Protein content of Listeria monocytogenes strain C5 cells (1 to 247 of 1977)

Whole cells of Listeria monocytogenes strain C5 were lysed and digested, and the peptides were analysed by label-free data-independent mass spectrometry. Proteins were identified against a reference database built from the EGD-e genome, so proteins encoded only by this strain cannot be detected and sequence variants may be underrepresented.

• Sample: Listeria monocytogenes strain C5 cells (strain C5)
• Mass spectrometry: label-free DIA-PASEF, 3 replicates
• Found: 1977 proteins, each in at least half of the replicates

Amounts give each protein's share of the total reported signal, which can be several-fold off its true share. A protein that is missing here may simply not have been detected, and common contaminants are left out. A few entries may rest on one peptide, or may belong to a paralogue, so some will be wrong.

fbaA (FbaA protein): 1.6%; rplP (Large ribosomal subunit protein uL16): 1.3%; gap (Glyceraldehyde-3-phosphate dehydrogenase): 1.3%; eno (Enolase): 1.2%; tuf (Elongation factor Tu): 1.2%; rplU (Large ribosomal subunit protein bL21): 1.1%; rplD (Large ribosomal subunit protein uL4): 1.1%; ptsH (Phosphocarrier protein HPr): 0.92%; cysK (Cysteine synthase): 0.89%; lmo2196 (Lmo2196 protein): 0.87%; fusA (Elongation factor G): 0.87%; rpsK (Small ribosomal subunit protein uS11): 0.86%; rplF (Large ribosomal subunit protein uL6): 0.83%; lmo2637 (Lmo2637 protein): 0.81%; rpsE (Small ribosomal subunit protein uS5): 0.8%; rplM (Large ribosomal subunit protein uL13): 0.79%; rpsC (Small ribosomal subunit protein uS3): 0.77%; rplS (Large ribosomal subunit protein bL19): 0.74%; rpsS (Small ribosomal subunit protein uS19): 0.74%; ptsI (Phosphoenolpyruvate-protein phosphotransferase): 0.74%; gadB (Glutamate decarboxylase beta): 0.69%; rpsJ (Small ribosomal subunit protein uS10): 0.69%; rplO (Large ribosomal subunit protein uL15): 0.68%; rpsG (Small ribosomal subunit protein uS7): 0.61%; guaB (Inosine-5'-monophosphate dehydrogenase): 0.6%; pdhA (Pyruvate dehydrogenase E1 component subunit alpha): 0.59%.
pgk (Phosphoglycerate kinase): 0.58%; lmo0558 (Lmo0558 protein): 0.56%; tilS/hprT (Bifunctional protein TilS/HprT): 0.55%; rplK (Large ribosomal subunit protein uL11): 0.54%; rpmA (Large ribosomal subunit protein bL27): 0.53%; pykA (Pyruvate kinase): 0.53%; rpsL (Small ribosomal subunit protein uS12): 0.52%; tpiA1 (Triosephosphate isomerase 1): 0.5%; lmo1580 (Universal stress protein): 0.5%; lmo1601 (Lmo1601 protein): 0.5%; codY (Global transcriptional regulator CodY): 0.48%; pgi (Glucose-6-phosphate isomerase): 0.48%; lmo1634 (Aldehyde-alcohol dehydrogenase): 0.47%; rpsM (Small ribosomal subunit protein uS13): 0.46%; rplA (Large ribosomal subunit protein uL1): 0.46%; lmo0355 (Lmo0355 protein): 0.45%; groEL (Chaperonin GroEL): 0.44%; glnA (Glutamine synthetase): 0.44%; pflA (Formate acetyltransferase): 0.43%; atpA2 (ATP synthase subunit alpha 2): 0.42%; fruA (FruA protein): 0.42%; pfkA (ATP-dependent 6-phosphofructokinase): 0.42%; prs1 (Ribose-phosphate pyrophosphokinase 1): 0.41%; rplB (Large ribosomal subunit protein uL2): 0.41%; tsf (Elongation factor Ts): 0.41%; dnaK (Chaperone protein DnaK): 0.39%.
rpoB (DNA-directed RNA polymerase subunit beta): 0.39%; gpmI (2,3-bisphosphoglycerate-independent phosphoglycerate mutase): 0.39%; hup (Hup protein): 0.38%; rplE (Large ribosomal subunit protein uL5): 0.38%; frr (Ribosome-recycling factor): 0.38%; rplJ (Large ribosomal subunit protein uL10): 0.36%; pflB (Formate acetyltransferase): 0.35%; rplW (Large ribosomal subunit protein uL23): 0.35%; prsA2 (Foldase protein PrsA 2): 0.35%; atpD2 (ATP synthase subunit beta 2): 0.34%; rplR (Large ribosomal subunit protein uL18): 0.34%; rplY (Large ribosomal subunit protein bL25): 0.34%; groES (Co-chaperonin GroES): 0.34%; rpsI (Small ribosomal subunit protein uS9): 0.33%; tcsA (CD4+ T-cell-stimulating antigen): 0.32%; tig (Trigger factor): 0.32%; lmo2638 (NADH:ubiquinone reductase (non-electrogenic)): 0.31%; pdhC (Dihydrolipoamide acetyltransferase component of pyruvate dehydrogenase complex): 0.3%; mntA (Manganese-binding lipoprotein MntA): 0.3%; gatB (Aspartyl/glutamyl-tRNA(Asn/Gln) amidotransferase subunit B): 0.3%; ldh1 (L-lactate dehydrogenase 1): 0.3%; rpsH (Small ribosomal subunit protein uS8): 0.3%; dapH (2,3,4,5-tetrahydropyridine-2,6-dicarboxylate N-acetyltransferase): 0.29%; rpsQ (Small ribosomal subunit protein uS17): 0.29%; lmo1938 (Lmo1938 protein): 0.29%; pyrG (CTP synthase): 0.29%.
ftsH (ATP-dependent zinc metalloprotease FtsH): 0.28%; floA (Flotillin-like protein FloA): 0.28%; lmo1711 (Lmo1711 protein): 0.28%; cshA (ATP-dependent RNA helicase CshA): 0.28%; rpsO (Small ribosomal subunit protein uS15): 0.27%; guaA (GMP synthase [glutamine-hydrolyzing]): 0.27%; rplV (Large ribosomal subunit protein uL22): 0.27%; tkt (Transketolase): 0.27%; rplI (Large ribosomal subunit protein bL9): 0.26%; pycA (Pyruvate carboxylase): 0.26%; rpmI (Large ribosomal subunit protein bL35): 0.26%; purA (Adenylosuccinate synthetase): 0.26%; rpsD (Small ribosomal subunit protein uS4): 0.25%; lmo2475 (Phosphoglucomutase): 0.25%; lmo2814 (Lmo2814 protein): 0.25%; rplN (Large ribosomal subunit protein uL14): 0.25%; ccpA (Catabolite control protein A): 0.25%; PdhB (PdhB protein): 0.24%; recA (Protein RecA): 0.24%; rpsB (Small ribosomal subunit protein uS2): 0.23%; glpK (Glycerol kinase): 0.23%; rpoA (DNA-directed RNA polymerase subunit alpha): 0.22%; uvrA (UvrABC system protein A): 0.22%; mreB (Cell shape-determining protein MreB): 0.21%; rpmB (Large ribosomal subunit protein bL28): 0.21%; lmo0135 (Lmo0135 protein): 0.21%.
lmo2201 (3-oxoacyl-[acyl-carrier-protein] synthase 2): 0.21%; lacD (Tagatose 1,6-diphosphate aldolase): 0.21%; lmo0783 (Lmo0783 protein): 0.21%; lmo1620 (Lmo1620 protein): 0.2%; lmo1529 (Lmo1529 protein): 0.2%; sodA (Superoxide dismutase [Mn]): 0.2%; divIVA (DivIVA protein): 0.2%; rplT (Large ribosomal subunit protein bL20): 0.2%; dps (DNA protection during starvation protein): 0.19%; PdhD (Dihydrolipoyl dehydrogenase): 0.19%; adk (Adenylate kinase): 0.19%; ackA1 (Acetate kinase 1): 0.19%; asnS (Asparagine--tRNA ligase): 0.19%; citC (Isocitrate dehydrogenase): 0.18%; kat (Catalase): 0.18%; lmo1431 (Lmo1431 protein): 0.18%; azoR2 (FMN-dependent NADH:quinone oxidoreductase 2): 0.18%; lmo0978 (Branched-chain-amino-acid aminotransferase): 0.18%; valS (Valine--tRNA ligase): 0.18%; spoVG1 (Putative septation protein SpoVG 1): 0.18%; gadA (Glutamate decarboxylase alpha): 0.18%; pheS (Phenylalanine--tRNA ligase alpha subunit): 0.18%; lmo0096 (PTS system mannose-specific EIIAB component): 0.18%; glmM (Phosphoglucosamine mutase): 0.18%; tyrS (Tyrosine--tRNA ligase): 0.18%; lmo0898 (Lmo0898 protein): 0.18%.
ppaC (Probable manganese-dependent inorganic pyrophosphatase): 0.17%; rny (Ribonuclease Y): 0.17%; nusA (Transcription termination/antitermination protein NusA): 0.17%; sigA (RNA polymerase sigma factor SigA): 0.17%; pheT (Phenylalanine--tRNA ligase beta subunit): 0.17%; rpmE2 (Large ribosomal subunit protein bL31B): 0.17%; ileS (Isoleucine--tRNA ligase): 0.17%; era (GTPase Era): 0.17%; zwf (Glucose-6-phosphate 1-dehydrogenase): 0.16%; ansB (asparagine synthase (glutamine-hydrolyzing)): 0.16%; menB (1,4-dihydroxy-2-naphthoyl-CoA synthase): 0.16%; fabD (Malonyl CoA-acyl carrier protein transacylase): 0.16%; mntB (Manganese transport system ATP-binding protein MntB): 0.15%; rpmD (Large ribosomal subunit protein uL30): 0.15%; rpmC (Large ribosomal subunit protein uL29): 0.15%; rplQ (Large ribosomal subunit protein bL17): 0.15%; thrC (Threonine synthase): 0.15%; cshB (DEAD-box ATP-dependent RNA helicase CshB): 0.15%; lmo1941 (Lmo1941 protein): 0.15%; clpP (ATP-dependent Clp protease proteolytic subunit): 0.15%; glmS (Glutamine--fructose-6-phosphate aminotransferase [isomerizing]): 0.15%; lmo1710 (Flavodoxin): 0.15%; rpmG1 (Large ribosomal subunit protein bL33A): 0.15%; lmo2391 (Lmo2391 protein): 0.15%; rplC (Large ribosomal subunit protein uL3): 0.15%; lmo0241 (Lmo0241 protein): 0.15%.
pnp (Polyribonucleotide nucleotidyltransferase): 0.15%; der (GTPase Der): 0.14%; lmo2695 (phosphoenolpyruvate--glycerone phosphotransferase): 0.14%; lmo0218 (Polyribonucleotide nucleotidyltransferase domain present): 0.14%; clpC (Endopeptidase Clp ATP-binding chain C): 0.14%; rpsT (Small ribosomal subunit protein bS20): 0.14%; lmo1078 (UTP--glucose-1-phosphate uridylyltransferase): 0.14%; lmo1830 (Lmo1830 protein): 0.14%; lmo0488 (Lmo0488 protein): 0.14%; lmo1351 (Lmo1351 protein): 0.14%; lmo0955 (Lmo0955 protein): 0.14%; lmo0791 (Lmo0791 protein): 0.14%; lmo0098 (Lmo0098 protein): 0.14%; lmo1008 (Lmo1008 protein): 0.14%; pepT (Peptidase T): 0.13%; cysS (Cysteine--tRNA ligase): 0.13%; secA1 (Protein translocase subunit SecA 1): 0.13%; lmo2248 (Lmo2248 protein): 0.13%; lmo2389 (Lmo2389 protein): 0.13%; dnaN (Beta sliding clamp): 0.13%; rpoZ (DNA-directed RNA polymerase subunit omega): 0.13%; ftsZ (Cell division protein FtsZ): 0.13%; atpF (ATP synthase subunit b): 0.13%; folD (Bifunctional protein FolD): 0.13%; rpsU (Small ribosomal subunit protein bS21): 0.13%; lmo1814 (Lmo1814 protein): 0.13%.
atpG (ATP synthase gamma chain): 0.12%; rpoY (DNA-directed RNA polymerase subunit epsilon): 0.12%; lmo0961 (Lmo0961 protein): 0.12%; pta (Phosphate acetyltransferase): 0.12%; lmo1603 (Lmo1603 protein): 0.12%; spoVG2 (Putative septation protein SpoVG 2): 0.12%; lmo2089 (Lmo2089 protein): 0.12%; deoC (Deoxyribose-phosphate aldolase): 0.12%; fhs (Formate--tetrahydrofolate ligase): 0.12%; resD (ResD protein): 0.12%; lmo1376 (6-phosphogluconate dehydrogenase, decarboxylating): 0.12%; lmo2829 (Lmo2829 protein): 0.12%; metK (S-adenosylmethionine synthase): 0.12%; lmo1493 (Lmo1493 protein): 0.12%; topA (DNA topoisomerase 1): 0.12%; lmo1578 (Lmo1578 protein): 0.12%; gpmA (2,3-bisphosphoglycerate-dependent phosphoglycerate mutase): 0.11%; lmo1579 (Alanine dehydrogenase): 0.11%; lysS (Lysine--tRNA ligase): 0.11%; lmo0554 (Lmo0554 protein): 0.11%; thiD (pyridoxal kinase): 0.11%; mscL (Large-conductance mechanosensitive channel): 0.11%; gatA (Glutamyl-tRNA(Gln) amidotransferase subunit A): 0.11%; tpx (Thiol peroxidase): 0.11%; ychF (Ribosome-binding ATPase YchF): 0.11%; rplL (Large ribosomal subunit protein bL12): 0.11%.
aspS (Aspartate--tRNA ligase): 0.11%; murD (UDP-N-acetylmuramoylalanine--D-glutamate ligase): 0.11%; lmo2155 (Ribonucleoside-diphosphate reductase): 0.11%; asd (Aspartate-semialdehyde dehydrogenase): 0.11%; atpH (ATP synthase subunit delta): 0.11%; rnj (Ribonuclease J): 0.11%; lmo2192 (Lmo2192 protein): 0.1%; lmo2114 (Lmo2114 protein): 0.1%; galE (UDP-glucose 4-epimerase): 0.1%; bipA (Large ribosomal subunit assembly factor BipA): 0.1%; plsX (Phosphate acyltransferase): 0.1%; lmo1297 (Lmo1297 protein): 0.1%; rsbV (Anti-sigma-B factor antagonist): 0.1%; alaS (Alanine--tRNA ligase): 0.1%; dapA (4-hydroxy-tetrahydrodipicolinate synthase): 0.1%; glmU (Bifunctional protein GlmU): 0.1%; upp (Uracil phosphoribosyltransferase): 0.1%; lmo2414 (Lmo2414 protein): 0.099%; parC (DNA topoisomerase 4 subunit A): 0.099%; lmo0132 (Lmo0132 protein): 0.098%; infC (Translation initiation factor IF-3): 0.098%; mbl (Cell shape-determining protein MreB): 0.098%; lmo0653 (Lmo0653 protein): 0.098%; lmo1354 (Lmo1354 protein): 0.098%; lmo1257 (Lmo1257 protein): 0.097%; hpf (Ribosome hibernation promoting factor): 0.097%.
leuS (Leucine--tRNA ligase): 0.097%; murC (UDP-N-acetylmuramate--L-alanine ligase): 0.097%; secD (Multifunctional fusion protein): 0.097%; metG (Methionine--tRNA ligase): 0.097%; lmo0152 (Lmo0152 protein): 0.095%; gyrA (DNA gyrase subunit A): 0.094%; rpoC (DNA-directed RNA polymerase subunit beta'): 0.093%; proS (Proline--tRNA ligase): 0.092%; hemL2 (Glutamate-1-semialdehyde 2,1-aminomutase 2): 0.092%; hemL1 (Glutamate-1-semialdehyde 2,1-aminomutase 1): 0.091%; lmo2754 (serine-type D-Ala-D-Ala carboxypeptidase): 0.091%; gyrB (DNA gyrase subunit B): 0.091%; hisC (Histidinol-phosphate aminotransferase): 0.09%.

Glycolytic enzymes, elongation factors and ribosomal proteins lead the list. Glutamate decarboxylase GadB, part of the glutamate-dependent acid-resistance system, is also fairly abundant in this strain, at about the twentieth rank.